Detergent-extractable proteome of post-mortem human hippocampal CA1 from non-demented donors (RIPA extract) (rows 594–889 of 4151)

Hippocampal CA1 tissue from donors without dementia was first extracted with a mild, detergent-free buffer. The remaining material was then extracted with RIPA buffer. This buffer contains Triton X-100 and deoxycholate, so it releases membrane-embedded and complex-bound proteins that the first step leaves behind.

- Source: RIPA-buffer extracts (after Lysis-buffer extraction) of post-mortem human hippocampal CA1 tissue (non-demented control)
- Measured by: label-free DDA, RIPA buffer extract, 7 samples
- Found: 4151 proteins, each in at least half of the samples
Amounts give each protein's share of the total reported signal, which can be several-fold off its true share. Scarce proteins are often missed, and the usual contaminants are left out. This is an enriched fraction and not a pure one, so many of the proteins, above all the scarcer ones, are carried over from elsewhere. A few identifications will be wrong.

TPR (Nucleoprotein TPR): 0.022%; PPP1R14A (Protein phosphatase 1 regulatory subunit 14A): 0.022%; UBA1 (Ubiquitin-like modifier-activating enzyme 1): 0.022%; PAFAH1B1 (Platelet-activating factor acetylhydrolase IB subunit beta): 0.022%; ATP2B2 (Plasma membrane calcium-transporting ATPase 2): 0.022%; EPN2 (Epsin-2): 0.022%; CHCHD3 (MICOS complex subunit MIC19): 0.022%; HNRNPA0 (Heterogeneous nuclear ribonucleoprotein A0): 0.022%; HPCA (Neuron-specific calcium-binding protein hippocalcin): 0.022%.
ITGAV (Integrin alpha-V): 0.022%; RNH1 (Ribonuclease inhibitor): 0.022%; ERP29 (Endoplasmic reticulum resident protein 29): 0.022%; MTDH (Protein LYRIC): 0.022%; ENAH (Protein enabled homolog): 0.022%; RALA (Ras-related protein Ral-A): 0.022%; TOM1L2 (TOM1-like protein 2): 0.022%; STOML2 (Stomatin-like protein 2, mitochondrial): 0.022%; NME2 (Nucleoside diphosphate kinase B): 0.022%.
HSP90AB1 (Heat shock protein HSP 90-beta): 0.022%; GARS1 (Glycine--tRNA ligase): 0.021%; EPN1 (Epsin-1): 0.021%; GABRA5 (Gamma-aminobutyric acid receptor subunit alpha-5): 0.021%; ACOX1 (Peroxisomal acyl-coenzyme A oxidase 1): 0.021%; RPS19 (Small ribosomal subunit protein eS19): 0.021%; PSMA7 (Proteasome subunit alpha type-7): 0.021%; CSNK2B (Casein kinase II subunit beta): 0.021%; GC (Vitamin D-binding protein): 0.021%.
YWHAH (14-3-3 protein eta): 0.021%; ARFGAP1 (ADP-ribosylation factor GTPase-activating protein 1): 0.021%; SLMAP (Sarcolemmal membrane-associated protein): 0.021%; SCP2 (Sterol carrier protein 2): 0.021%; PSIP1 (PC4 and SFRS1-interacting protein): 0.021%; APOD (Apolipoprotein D): 0.021%; PSME1 (Proteasome activator complex subunit 1): 0.021%; TUBB4A (Tubulin beta-4A chain): 0.021%; CAPS (Calcyphosin): 0.021%.
WNK2 (Serine/threonine-protein kinase WNK2): 0.021%; PSMB6 (Proteasome subunit beta type-6): 0.02%; SAMM50 (Sorting and assembly machinery component 50 homolog): 0.02%; PRDX5 (Peroxiredoxin-5, mitochondrial): 0.02%; IGKC (Immunoglobulin kappa constant): 0.02%; HDGF (Hepatoma-derived growth factor): 0.02%; RPS2 (Small ribosomal subunit protein uS5): 0.02%; NEGR1 (Neuronal growth regulator 1): 0.02%; ENSA (Alpha-endosulfine): 0.02%.
ACTBL2 (Beta-actin-like protein 2): 0.02%; ACTN1 (Alpha-actinin-1): 0.02%; CRYZ (Quinone oxidoreductase): 0.02%; SHTN1 (Shootin-1): 0.02%; SRI (Sorcin): 0.02%; EPS15L1 (Epidermal growth factor receptor substrate 15-like 1): 0.02%; RPS21 (Small ribosomal subunit protein eS21): 0.02%; PSMB4 (Proteasome subunit beta type-4): 0.02%; SCRN1 (Secernin-1): 0.02%.
CDH2 (Cadherin-2): 0.02%; ISCA2 (Iron-sulfur cluster assembly 2 homolog, mitochondrial): 0.02%; NUMA1 (Nuclear mitotic apparatus protein 1): 0.02%; S100A1 (Protein S100-A1): 0.02%; ISCU (Iron-sulfur cluster assembly enzyme ISCU): 0.019%; XRCC5 (X-ray repair cross-complementing protein 5): 0.019%; CALU (Calumenin): 0.019%; PTPRN (Receptor-type tyrosine-protein phosphatase-like N): 0.019%; TJP1 (Tight junction protein 1): 0.019%.
APMAP (Adipocyte plasma membrane-associated protein): 0.019%; HSPA2 (Heat shock-related 70 kDa protein 2): 0.019%; RPP25 (Ribonuclease P protein subunit p25): 0.019%; DTNA (Dystrobrevin alpha): 0.019%; GLS (Glutaminase kidney isoform, mitochondrial): 0.019%; PAICS (Bifunctional phosphoribosylaminoimidazole carboxylase/phosphoribosylaminoimidazole succinocarboxamide synthetase): 0.019%; MESD (LRP chaperone MESD): 0.019%; BCL2L13 (Bcl-2-like protein 13): 0.019%; TOMM70 (Mitochondrial import receptor subunit TOM70): 0.019%.
ALDH7A1 (Alpha-aminoadipic semialdehyde dehydrogenase): 0.019%; CCT3 (T-complex protein 1 subunit gamma): 0.019%; PDHX (Pyruvate dehydrogenase protein X component, mitochondrial): 0.019%; DYNC1LI2 (Cytoplasmic dynein 1 light intermediate chain 2): 0.019%; AP2B1 (AP-2 complex subunit beta): 0.019%; CACNA2D2 (Voltage-dependent calcium channel subunit alpha-2/delta-2): 0.019%; TUBA4A (Tubulin alpha-4A chain): 0.019%; LZIC (Protein LZIC): 0.019%; COPB1 (Coatomer subunit beta): 0.019%.
AP2M1 (AP-2 complex subunit mu): 0.018%; FGA (Fibrinogen alpha chain): 0.018%; SYN2 (Synapsin-2): 0.018%; GNG3 (Guanine nucleotide-binding protein G(I)/G(S)/G(O) subunit gamma-3): 0.018%; CALB2 (Calretinin): 0.018%; CHMP5 (Charged multivesicular body protein 5): 0.018%; SV2A (Synaptic vesicle glycoprotein 2A): 0.018%; CRYBB2 (Beta-crystallin B2): 0.018%; ARPC4 (Actin-related protein 2/3 complex subunit 4): 0.018%.
SH3GL1 (Endophilin-A2): 0.018%; COTL1 (Coactosin-like protein): 0.018%; NEBL (Nebulette): 0.018%; YAP1 (Transcriptional coactivator YAP1): 0.018%; ALAD (Delta-aminolevulinic acid dehydratase): 0.018%; RCVRN (Recoverin): 0.018%; HPCAL4 (Hippocalcin-like protein 4): 0.018%; ALDH3A2 (Aldehyde dehydrogenase family 3 member A2): 0.018%; FLOT2 (Flotillin-2): 0.018%.
ATOX1 (Copper transport protein ATOX1): 0.018%; HINT2 (Adenosine 5'-monophosphoramidase HINT2): 0.018%; ATP5ME (ATP synthase F(0) complex subunit e, mitochondrial): 0.018%; SLC2A1 (Solute carrier family 2, facilitated glucose transporter member 1): 0.018%; PSMB7 (Proteasome subunit beta type-7): 0.018%; FUBP1 (Far upstream element-binding protein 1): 0.018%; NDUFAF2 (NADH dehydrogenase [ubiquinone] 1 alpha subcomplex assembly factor 2): 0.018%; MBLAC2 (Acyl-coenzyme A thioesterase MBLAC2): 0.018%; TAGLN (Transgelin): 0.017%.
CLIP1 (CAP-Gly domain-containing linker protein 1): 0.017%; PPP2R1A (Serine/threonine-protein phosphatase 2A 65 kDa regulatory subunit A alpha isoform): 0.017%; TSNAX (Translin-associated protein X): 0.017%; SGTB (Small glutamine-rich tetratricopeptide repeat-containing protein beta): 0.017%; ANXA1 (Annexin A1): 0.017%; BFSP2 (Phakinin): 0.017%; HLA-DRA (HLA class II histocompatibility antigen, DR alpha chain): 0.017%; EEF1G (Elongation factor 1-gamma): 0.017%; B2M (Beta-2-microglobulin): 0.017%.
CETN2 (Centrin-2): 0.017%; H2BC21 (Histone H2B type 2-E): 0.017%; KNG1 (Kininogen-1): 0.017%; HMGCS2 (Hydroxymethylglutaryl-CoA synthase, mitochondrial): 0.017%; ENDOD1 (Endonuclease domain-containing 1 protein): 0.017%; PSMD9 (26S proteasome non-ATPase regulatory subunit 9): 0.017%; FTH1 (Ferritin heavy chain): 0.017%; C11orf54 (Ester hydrolase C11orf54): 0.017%; KIAA1143 (Uncharacterized protein KIAA1143): 0.017%.
ITGA2 (Integrin alpha-2): 0.017%; ARL6IP5 (PRA1 family protein 3): 0.017%; CORO1B (Coronin-1B): 0.017%; DYNC1I1 (Cytoplasmic dynein 1 intermediate chain 1): 0.017%; KCTD12 (BTB/POZ domain-containing protein KCTD12): 0.017%; SCGN (Secretagogin): 0.016%; CTSB (Cathepsin B): 0.016%; UQCRC2 (Cytochrome b-c1 complex subunit 2, mitochondrial): 0.016%; GNPDA1 (Glucosamine-6-phosphate deaminase 1): 0.016%.
FKBP1A (Peptidyl-prolyl cis-trans isomerase FKBP1A): 0.016%; MAP7 (Ensconsin): 0.016%; MCAM (Cell surface glycoprotein MUC18): 0.016%; ABCA4 (Retinal-specific phospholipid-transporting ATPase ABCA4): 0.016%; PLPBP (Pyridoxal phosphate homeostasis protein): 0.016%; ATP2B1 (Plasma membrane calcium-transporting ATPase 1): 0.016%; ALDH2 (Aldehyde dehydrogenase, mitochondrial): 0.016%; NDUFV1 (NADH dehydrogenase [ubiquinone] flavoprotein 1, mitochondrial): 0.016%; CSNK1D (Casein kinase I isoform delta): 0.016%.
NIPSNAP1 (Protein NipSnap homolog 1): 0.016%; MAPRE1 (Microtubule-associated protein RP/EB family member 1): 0.016%; CA1 (Carbonic anhydrase 1): 0.016%; GSTM5 (Glutathione S-transferase Mu 5): 0.016%; GSTO1 (Glutathione S-transferase omega-1): 0.016%; ME2 (NAD-dependent malic enzyme, mitochondrial): 0.016%; CD38 (ADP-ribosyl cyclase/cyclic ADP-ribose hydrolase 1): 0.016%; NDUFS1 (NADH-ubiquinone oxidoreductase 75 kDa subunit, mitochondrial): 0.016%; CTNNA2 (Catenin alpha-2): 0.016%.
ALDH1L1 (Cytosolic 10-formyltetrahydrofolate dehydrogenase): 0.016%; HDAC11 (Histone deacetylase 11): 0.016%; RBMX (RNA-binding motif protein, X chromosome): 0.016%; IMPDH2 (Inosine-5'-monophosphate dehydrogenase 2): 0.016%; DDB1 (DNA damage-binding protein 1): 0.016%; HSPA1B (Heat shock 70 kDa protein 1B): 0.016%; SVIP (Small VCP/p97-interacting protein): 0.016%; FAM98B (Protein FAM98B): 0.015%; NCEH1 (Neutral cholesterol ester hydrolase 1): 0.015%.
NSF (Vesicle-fusing ATPase): 0.015%; HSD17B4 (Peroxisomal multifunctional enzyme type 2): 0.015%; HNRNPA2B1 (Heterogeneous nuclear ribonucleoproteins A2/B1): 0.015%; IDH1 (Isocitrate dehydrogenase [NADP] cytoplasmic): 0.015%; DNM1L (Dynamin-1-like protein): 0.015%; ANP32A (Acidic leucine-rich nuclear phosphoprotein 32 family member A): 0.015%; ASPH (Aspartyl/asparaginyl beta-hydroxylase): 0.015%; STAU1 (Double-stranded RNA-binding protein Staufen homolog 1): 0.015%; CDH13 (Cadherin-13): 0.015%.
SLC44A2 (Choline transporter-like protein 2): 0.015%; FAM3C (Protein FAM3C): 0.015%; CALD1 (Caldesmon): 0.015%; MATR3 (Matrin-3): 0.015%; CCDC6 (Coiled-coil domain-containing protein 6): 0.015%; FUS (RNA-binding protein FUS): 0.015%; MTCH2 (Mitochondrial carrier homolog 2): 0.015%; HOMER1 (Homer protein homolog 1): 0.015%; CDC5L (Cell division cycle 5-like protein): 0.015%.
ITGB2 (Integrin beta-2): 0.015%; ATP5MK (ATP synthase F(0) complex subunit k, mitochondrial): 0.015%; FUNDC2 (FUN14 domain-containing protein 2): 0.015%; TCP1 (T-complex protein 1 subunit alpha): 0.015%; GJA1 (Gap junction alpha-1 protein): 0.015%; RBP1 (Retinol-binding protein 1): 0.015%; PA2G4 (Proliferation-associated protein 2G4): 0.015%; M6PR (Cation-dependent mannose-6-phosphate receptor): 0.015%; ECH1 (Delta(3,5)-Delta(2,4)-dienoyl-CoA isomerase, mitochondrial): 0.015%.
CCDC124 (Coiled-coil domain-containing protein 124): 0.015%; CDC42 (Cell division control protein 42 homolog): 0.015%; RGN (Regucalcin): 0.015%; COX17 (Cytochrome c oxidase copper chaperone): 0.015%; S100A6 (Protein S100-A6): 0.015%; BAIAP2 (BAR/IMD domain-containing adapter protein 2): 0.015%; CD99L2 (CD99 antigen-like protein 2): 0.015%; MTPN (Myotrophin): 0.015%; WARS1 (Tryptophan--tRNA ligase, cytoplasmic): 0.015%.
CRYBB1 (Beta-crystallin B1): 0.015%; NEO1 (Neogenin): 0.015%; MAPK1 (Mitogen-activated protein kinase 1): 0.014%; CASKIN1 (Caskin-1): 0.014%; WASF1 (Actin-binding protein WASF1): 0.014%; PCBP1 (Poly(rC)-binding protein 1): 0.014%; LRPAP1 (Alpha-2-macroglobulin receptor-associated protein): 0.014%; TMEM30A (Cell cycle control protein 50A): 0.014%; PALM2AKAP2 (PALM2-AKAP2 fusion protein): 0.014%.
GNG12 (Guanine nucleotide-binding protein G(I)/G(S)/G(O) subunit gamma-12): 0.014%; RAC1 (Ras-related C3 botulinum toxin substrate 1): 0.014%; RAB11B (Ras-related protein Rab-11B): 0.014%; RCN1 (Reticulocalbin-1): 0.014%; KCNJ13 (Inward rectifier potassium channel 13): 0.014%; ATP2A2 (Sarcoplasmic/endoplasmic reticulum calcium ATPase 2): 0.014%; AIMP1 (Aminoacyl tRNA synthase complex-interacting multifunctional protein 1): 0.014%; CCT5 (T-complex protein 1 subunit epsilon): 0.014%; SMAP (Small acidic protein): 0.014%.
SH3KBP1 (SH3 domain-containing kinase-binding protein 1): 0.014%; HBD (Hemoglobin subunit delta): 0.014%; FLOT1 (Flotillin-1): 0.014%; H6PD (GDH/6PGL endoplasmic bifunctional protein): 0.014%; ETFA (Electron transfer flavoprotein subunit alpha, mitochondrial): 0.014%; ARPC2 (Actin-related protein 2/3 complex subunit 2): 0.014%; CPLX1 (Complexin-1): 0.014%; SCAMP1 (Secretory carrier-associated membrane protein 1): 0.014%; DNAJC6 (Auxilin): 0.014%.
EWSR1 (RNA-binding protein EWS): 0.014%; ORM1 (Alpha-1-acid glycoprotein 1): 0.014%; DDX39B (Spliceosome RNA helicase DDX39B): 0.014%; ATP2B4 (Plasma membrane calcium-transporting ATPase 4): 0.014%; SLC25A3 (Solute carrier family 25 member 3): 0.014%; SFPQ (Splicing factor, proline- and glutamine-rich): 0.014%; NDUFB11 (NADH dehydrogenase [ubiquinone] 1 beta subcomplex subunit 11, mitochondrial): 0.014%; WNK1 (Serine/threonine-protein kinase WNK1): 0.014%; SF3B3 (Splicing factor 3B subunit 3): 0.014%.
ATP5MG (ATP synthase F(0) complex subunit g, mitochondrial): 0.014%; RENBP (N-acylglucosamine 2-epimerase): 0.014%; ASAH1 (Acid ceramidase): 0.014%; EIF4H (Eukaryotic translation initiation factor 4H): 0.014%; GSTP1 (Glutathione S-transferase P): 0.014%; SEMA4D (Semaphorin-4D): 0.014%; CNTNAP2 (Contactin-associated protein-like 2): 0.014%; P4HA1 (Prolyl 4-hydroxylase subunit alpha-1): 0.014%; SPTBN2 (Spectrin beta chain, non-erythrocytic 2): 0.014%.
ACIN1 (Apoptotic chromatin condensation inducer in the nucleus): 0.014%; CD151 (CD151 antigen): 0.013%; ANXA5 (Annexin A5): 0.013%; PURB (Transcriptional regulator protein Pur-beta): 0.013%; DNAJB2 (DnaJ homolog subfamily B member 2): 0.013%; TMPO (Lamina-associated polypeptide 2, isoform alpha): 0.013%; PDCD6IP (Programmed cell death 6-interacting protein): 0.013%; FN3K (Fructosamine-3-kinase): 0.013%; SMTN (Smoothelin): 0.013%.
HK2 (Hexokinase-2): 0.013%; S100A11 (Protein S100-A11): 0.013%; ATP1B3 (Sodium/potassium-transporting ATPase subunit beta-3): 0.013%; GNAT1 (Guanine nucleotide-binding protein G(t) subunit alpha-1): 0.013%; CNN3 (Calponin-3): 0.013%; CAPRIN1 (Caprin-1): 0.013%; CNGB1 (Cyclic nucleotide-gated channel beta-1): 0.013%; COPS6 (COP9 signalosome complex subunit 6): 0.013%; PPA2 (Inorganic pyrophosphatase 2, mitochondrial): 0.013%.
DYNLL2 (Dynein light chain 2, cytoplasmic): 0.013%; GMPR2 (GMP reductase 2): 0.013%; RPL7A (Large ribosomal subunit protein eL8): 0.013%; VAT1L (Synaptic vesicle membrane protein VAT-1 homolog-like): 0.013%; HNMT (Histamine N-methyltransferase): 0.013%; CISD2 (CDGSH iron-sulfur domain-containing protein 2): 0.013%; RBP3 (Retinol-binding protein 3): 0.013%; ACAT1 (Acetyl-CoA acetyltransferase, mitochondrial): 0.013%; CD99 (CD99 antigen): 0.013%.
PDHB (Pyruvate dehydrogenase E1 component subunit beta, mitochondrial): 0.013%; EIF5A (Eukaryotic translation initiation factor 5A-1): 0.013%; SV2B (Synaptic vesicle glycoprotein 2B): 0.013%; CCT7 (T-complex protein 1 subunit eta): 0.013%; PARVA (Alpha-parvin): 0.013%; IMPG1 (Interphotoreceptor matrix proteoglycan 1): 0.013%; ASS1 (Argininosuccinate synthase): 0.013%; SERPINA3 (Alpha-1-antichymotrypsin): 0.013%; SLC17A7 (Vesicular glutamate transporter 1): 0.013%.
IARS2 (Isoleucine--tRNA ligase, mitochondrial): 0.013%; HAPLN1 (Hyaluronan and proteoglycan link protein 1): 0.013%; HSPG2 (Basement membrane-specific heparan sulfate proteoglycan core protein): 0.013%; DNM1 (Dynamin-1): 0.013%; FXYD7 (FXYD domain-containing ion transport regulator 7): 0.013%; MIF (Macrophage migration inhibitory factor): 0.012%; AP2A1 (AP-2 complex subunit alpha-1): 0.012%; NAPA (Alpha-soluble NSF attachment protein): 0.012%; YKT6 (Synaptobrevin homolog YKT6): 0.012%.
SRP54 (Signal recognition particle subunit SRP54): 0.012%; SH3GLB2 (Endophilin-B2): 0.012%; MT-CO2 (Cytochrome c oxidase subunit 2): 0.012%; CARMIL2 (Capping protein, Arp2/3 and myosin-I linker protein 2): 0.012%; CP (Ceruloplasmin): 0.012%; CYB5B (Cytochrome b5 type B): 0.012%; CSRP1 (Cysteine and glycine-rich protein 1): 0.012%; SYNE1 (Nesprin-1): 0.012%.